## APCS (Pentaxin) in Cavia porcellus

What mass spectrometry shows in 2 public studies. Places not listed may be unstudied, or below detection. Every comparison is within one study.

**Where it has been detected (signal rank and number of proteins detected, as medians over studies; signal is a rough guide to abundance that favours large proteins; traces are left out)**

- choroid | rank 2000 of 6700 (1 study)
- sclera | rank 2000 of 6100 (1 study)

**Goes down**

- left ventricle free wall of guinea pig hearts | aortic constriction plus isoproterenol heart failure vs sham control | 1.3x (n=4)